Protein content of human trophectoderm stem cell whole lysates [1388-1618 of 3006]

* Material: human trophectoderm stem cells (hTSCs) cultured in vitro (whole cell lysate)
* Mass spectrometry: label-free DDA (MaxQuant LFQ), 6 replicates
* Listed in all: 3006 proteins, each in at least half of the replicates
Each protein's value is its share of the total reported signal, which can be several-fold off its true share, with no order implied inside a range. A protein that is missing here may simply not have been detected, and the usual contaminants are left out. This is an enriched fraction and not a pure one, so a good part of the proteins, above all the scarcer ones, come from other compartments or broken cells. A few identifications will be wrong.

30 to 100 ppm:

| gene name | protein |
| --- | --- |
| ABCD3 | ATP-binding cassette sub-family D member 3 |
| ABHD10 | Palmitoyl-protein thioesterase ABHD10, mitochondrial |
| ACP1 | Low molecular weight phosphotyrosine protein phosphatase |
| ADD1 | Alpha-adducin |
| ADSL | Adenylosuccinate lyase |
| AGK | Acylglycerol kinase, mitochondrial |
| AHCYL1 | S-adenosylhomocysteine hydrolase-like protein 1 |
| AIP | AH receptor-interacting protein |
| AK4 | Adenylate kinase 4, mitochondrial |
| AMPD2 | AMP deaminase 2 |
| ANP32E | Acidic leucine-rich nuclear phosphoprotein 32 family member E |
| ANPEP | Aminopeptidase N |
| APEX1 | DNA repair nuclease/redox regulator APEX1 |
| ARFGAP2 | ADP-ribosylation factor GTPase-activating protein 2 |
| ARHGAP18 | Rho GTPase-activating protein 18 |
| ARHGEF1 | Rho guanine nucleotide exchange factor 1 |
| ARL1 | ADP-ribosylation factor-like protein 1 |
| ARMT1 | Damage-control phosphatase ARMT1 |
| ASCC3 | Activating signal cointegrator 1 complex subunit 3 |
| ATAD3B | ATPase family AAA domain-containing protein 3B |
| ATP13A1 | Endoplasmic reticulum transmembrane helix translocase |
| ATP6V0C | V-type proton ATPase 16 kDa proteolipid subunit c |
| ATP6V1E1 | V-type proton ATPase subunit E 1 |
| ATP6V1H | V-type proton ATPase subunit H |
| ATXN2 | Ataxin-2 |
| BAG6 | Large proline-rich protein BAG6 |
| BCCIP | BRCA2 and CDKN1A-interacting protein |
| BID | BH3-interacting domain death agonist |
| BOP1 | Ribosome biogenesis protein BOP1 |
| BZW2 | eIF5-mimic protein 1 |
| C9orf78 | Splicing factor C9orf78 |
| CAMK2D | Calcium/calmodulin-dependent protein kinase type II subunit delta |
| CAVIN3 | Caveolae-associated protein 3 |
| CCAR1 | Cell division cycle and apoptosis regulator protein 1 |
| CCDC6 | Coiled-coil domain-containing protein 6 |
| CD2AP | CD2-associated protein |
| CDC42BPB | Serine/threonine-protein kinase MRCK beta |
| CDK5RAP3 | CDK5 regulatory subunit-associated protein 3 |
| CEMIP2 | Cell surface hyaluronidase CEMIP2 |
| CLINT1 | Clathrin interactor 1 |
| CLNS1A | Methylosome subunit pICln |
| CNP | 2',3'-cyclic-nucleotide 3'-phosphodiesterase |
| COL5A2 | Collagen alpha-2(V) chain |
| COPS7A | COP9 signalosome complex subunit 7a |
| COTL1 | Coactosin-like protein |
| CRYZ | Quinone oxidoreductase |
| CSTF2 | Cleavage stimulation factor subunit 2 |
| CTSA | Lysosomal protective protein |
| CUL2 | Cullin-2 |
| CYP51A1 | Lanosterol 14-alpha demethylase |
| DDRGK1 | DDRGK domain-containing protein 1 |
| DDT/DDTL | D-dopachrome decarboxylase |
| DDX18 | ATP-dependent RNA helicase DDX18 |
| DDX24 | ATP-dependent RNA helicase DDX24 |
| DNAJC7 | DnaJ homolog subfamily C member 7 |
| DNAJC8 | DnaJ homolog subfamily C member 8 |
| DNAJC9 | DnaJ homolog subfamily C member 9 |
| DNPEP | Aspartyl aminopeptidase |
| DRG2 | Developmentally-regulated GTP-binding protein 2 |
| DUT | Deoxyuridine 5'-triphosphate nucleotidohydrolase, mitochondrial |
| ECI1 | Enoyl-CoA delta isomerase 1, mitochondrial |
| EFL1 | Elongation factor-like GTPase 1 |
| EIF1AX/EIF1AY | Eukaryotic translation initiation factor 1A, X-chromosomal |
| ELP1 | Elongator complex protein 1 |
| EMC7 | Endoplasmic reticulum membrane protein complex subunit 7 |
| EPN1 | Epsin-1 |
| ERGIC1 | Endoplasmic reticulum-Golgi intermediate compartment protein 1 |
| EXOC1 | Exocyst complex component 1 |
| FAH | Fumarylacetoacetase |
| FAHD1 | Oxaloacetate tautomerase FAHD1, mitochondrial |
| FAM50A | Protein FAM50A |
| FAM98A | Protein FAM98A |
| FDXR | NADPH:adrenodoxin oxidoreductase, mitochondrial |
| FKBP11 | Peptidyl-prolyl cis-trans isomerase FKBP11 |
| FKBP8 | Peptidyl-prolyl cis-trans isomerase FKBP8 |
| FKBP9 | Peptidyl-prolyl cis-trans isomerase FKBP9 |
| GATD3 | Glutamine amidotransferase-like class 1 domain-containing protein 3, mitochondrial |
| GET3 | ATPase GET3 |
| GIPC1 | PDZ domain-containing protein GIPC1 |
| GLRX | Glutaredoxin-1 |
| GNAI3 | Guanine nucleotide-binding protein G(i) subunit alpha-3 |
| GNAS | Guanine nucleotide-binding protein G(s) subunit alpha isoforms XLas |
| GOLGA2 | Golgin subfamily A member 2 |
| GOLIM4 | Golgi integral membrane protein 4 |
| GPS1 | COP9 signalosome complex subunit 1 |
| GYG1 | Glycogenin-1 |
| H1-10 | Histone H1.10 |
| H6PD | GDH/6PGL endoplasmic bifunctional protein |
| HACD3 | Very-long-chain (3R)-3-hydroxyacyl-CoA dehydratase 3 |
| HEATR1 | HEAT repeat-containing protein 1 |
| HECTD1 | E3 ubiquitin-protein ligase HECTD1 |
| HGS | Hepatocyte growth factor-regulated tyrosine kinase substrate |
| HMGB3 | High mobility group protein B3 |
| HSPB6 | Heat shock protein beta-6 |
| IDH3B | Isocitrate dehydrogenase [NAD] subunit beta, mitochondrial |
| IGFBP7 | Insulin-like growth factor-binding protein 7 |
| ISYNA1 | Inositol-3-phosphate synthase 1 |
| ITGA1 | Integrin alpha-1 |
| ITGA6 | Integrin alpha-6 |
| KANK2 | KN motif and ankyrin repeat domain-containing protein 2 |
| KIFC1 | Kinesin-like protein KIFC1 |
| KPNA3 | Importin subunit alpha-4 |
| KYAT3 | Kynurenine--oxoglutarate transaminase 3 |
| LDLR | Low-density lipoprotein receptor |
| LRPAP1 | Alpha-2-macroglobulin receptor-associated protein |
| LSM3 | U6 snRNA-associated Sm-like protein LSm3 |
| MAP2K1 | Dual specificity mitogen-activated protein kinase kinase 1 |
| MARCKSL1 | MARCKS-related protein |
| MBNL1 | Muscleblind-like protein 1 |
| MCFD2 | Multiple coagulation factor deficiency protein 2 |
| MEAK7 | MTOR-associated protein MEAK7 |
| MRPL1 | Large ribosomal subunit protein uL1m |
| MRPL37 | Large ribosomal subunit protein mL37 |
| MRPL40 | Large ribosomal subunit protein mL40 |
| MSH2 | DNA mismatch repair protein Msh2 |
| MSH6 | DNA mismatch repair protein Msh6 |
| MTREX | Exosome RNA helicase MTR4 |
| MXRA7 | Matrix-remodeling-associated protein 7 |
| NAA50 | N-alpha-acetyltransferase 50 |
| NAT10 | RNA cytidine acetyltransferase |
| NCAPD2 | Condensin complex subunit 1 |
| NCSTN | Nicastrin |
| NDUFA12 | NADH dehydrogenase [ubiquinone] 1 alpha subcomplex subunit 12 |
| NDUFS2 | NADH dehydrogenase [ubiquinone] iron-sulfur protein 2, mitochondrial |
| NECAP2 | Adaptin ear-binding coat-associated protein 2 |
| NECTIN2 | Nectin-2 |
| NEK7 | Serine/threonine-protein kinase Nek7 |
| NEXN | Nexilin |
| NRP1 | Neuropilin-1 |
| NUP153 | Nuclear pore complex protein Nup153 |
| NUP88 | Nuclear pore complex protein Nup88 |
| NUP98 | Nuclear pore complex protein Nup98-Nup96 |
| OGA | Protein O-GlcNAcase |
| OSTF1 | Osteoclast-stimulating factor 1 |
| P3H4 | Endoplasmic reticulum protein SC65 |
| PACS1 | Phosphofurin acidic cluster sorting protein 1 |
| PARP14 | Protein mono-ADP-ribosyltransferase PARP14 |
| PBXIP1 | Pre-B-cell leukemia transcription factor-interacting protein 1 |
| PCK2 | Phosphoenolpyruvate carboxykinase [GTP], mitochondrial |
| PCYT1A/PCYT1B | Choline-phosphate cytidylyltransferase A |
| PDE12 | 2',5'-phosphodiesterase 12 |
| PES1 | Pescadillo homolog |
| PFDN2 | Prefoldin subunit 2 |
| PHLDB1 | Pleckstrin homology-like domain family B member 1 |
| PI4K2A | Phosphatidylinositol 4-kinase type 2-alpha |
| PMPCB | Mitochondrial-processing peptidase subunit beta |
| PNN | Pinin |
| POR | NADPH--cytochrome P450 reductase |
| PPFIBP1 | Liprin-beta-1 |
| PPIL1 | Peptidyl-prolyl cis-trans isomerase-like 1 |
| PPME1 | Protein phosphatase methylesterase 1 |
| PPP1R18 | Phostensin |
| PRKAG1 | 5'-AMP-activated protein kinase subunit gamma-1 |
| PRPF31 | U4/U6 small nuclear ribonucleoprotein Prp31 |
| PRPF4 | U4/U6 small nuclear ribonucleoprotein Prp4 |
| PRPF40A | Pre-mRNA-processing factor 40 homolog A |
| PRRC1 | Protein PRRC1 |
| PRSS23 | Serine protease 23 |
| PSMB6 | Proteasome subunit beta type-6 |
| PTK2 | Focal adhesion kinase 1 |
| PTPA | Serine/threonine-protein phosphatase 2A activator |
| PTPN12 | Tyrosine-protein phosphatase non-receptor type 12 |
| PTPN23 | Tyrosine-protein phosphatase non-receptor type 23 |
| PYCR2 | Pyrroline-5-carboxylate reductase 2 |
| QSOX1 | Sulfhydryl oxidase 1 |
| RAB13 | Ras-related protein Rab-13 |
| RAB21 | Ras-related protein Rab-21 |
| RAB3B | Ras-related protein Rab-3B |
| RAB5A | Ras-related protein Rab-5A |
| RAB8A | Ras-related protein Rab-8A |
| RANBP3 | Ran-binding protein 3 |
| RBM4 | RNA-binding protein 4 |
| RBX1 | E3 ubiquitin-protein ligase RBX1 |
| RIN1 | Ras and Rab interactor 1 |
| ROCK2 | Rho-associated protein kinase 2 |
| RPA1 | Replication protein A 70 kDa DNA-binding subunit |
| RPS6KA3 | Ribosomal protein S6 kinase alpha-3 |
| RRP12 | RRP12-like protein |
| RTCA | RNA 3'-terminal phosphate cyclase |
| SAMHD1 | Deoxynucleoside triphosphate triphosphohydrolase SAMHD1 |
| SAMM50 | Sorting and assembly machinery component 50 homolog |
| SCD | Stearoyl-CoA desaturase |
| SCYL1 | N-terminal kinase-like protein |
| SEC16A | Protein transport protein Sec16A |
| SEL1L | Protein sel-1 homolog 1 |
| SELENBP1 | Methanethiol oxidase |
| SEPTIN6 | Septin-6 |
| SH3BGRL | Adapter SH3BGRL |
| SH3GLB1 | Endophilin-B1 |
| SKIC2 | Superkiller complex protein 2 |
| SKIC3 | Superkiller complex protein 3 |
| SLC25A13 | Electrogenic aspartate/glutamate antiporter SLC25A13, mitochondrial |
| SLC25A22 | Mitochondrial glutamate carrier 1 |
| SMARCA4 | SWI/SNF-related matrix-associated actin-dependent regulator of chromatin subfamily A member 4 |
| SMC3 | Structural maintenance of chromosomes protein 3 |
| SMC4 | Structural maintenance of chromosomes protein 4 |
| SMU1 | WD40 repeat-containing protein SMU1 |
| SNAP23 | Synaptosomal-associated protein 23 |
| SNRNP40 | U5 small nuclear ribonucleoprotein 40 kDa protein |
| SNW1 | SNW domain-containing protein 1 |
| SNX2 | Sorting nexin-2 |
| SORD | Sorbitol dehydrogenase |
| SRP14 | Signal recognition particle 14 kDa protein |
| SRP68 | Signal recognition particle subunit SRP68 |
| STAM | Signal transducing adapter molecule 1 |
| STAT2 | Signal transducer and activator of transcription 2 |
| STK24 | Serine/threonine-protein kinase 24 |
| SUCLG1 | Succinate--CoA ligase [ADP/GDP-forming] subunit alpha, mitochondrial |
| SYAP1 | Synapse-associated protein 1 |
| TAPBP | Tapasin |
| TARDBP | TAR DNA-binding protein 43 |
| TBCD | Tubulin-specific chaperone D |
| TBL3 | Transducin beta-like protein 3 |
| TCEA1 | Transcription elongation factor A protein 1 |
| TCERG1 | Transcription elongation regulator 1 |
| TIMM50 | Mitochondrial import inner membrane translocase subunit TIM50 |
| TM9SF4 | Transmembrane 9 superfamily member 4 |
| TMX2 | Thioredoxin-related transmembrane protein 2 |
| TOMM34 | Mitochondrial import receptor subunit TOM34 |
| TOR1AIP2 | Torsin-1A-interacting protein 2 |
| TP53I3 | Quinone oxidoreductase PIG3 |
| TRAPPC3 | Trafficking protein particle complex subunit 3 |
| TRMT112 | Multifunctional methyltransferase subunit TRM112-like protein |
| TSR1 | Pre-rRNA-processing protein TSR1 homolog |
| TXNDC12 | Thioredoxin domain-containing protein 12 |
| UBTF | Nucleolar transcription factor 1 |
| UROD | Uroporphyrinogen decarboxylase |
| USP10 | Ubiquitin carboxyl-terminal hydrolase 10 |
| VPS4A | Vacuolar protein sorting-associated protein 4A |
| WBP11 | WW domain-binding protein 11 |
| YTHDF2 | YTH domain-containing family protein 2 |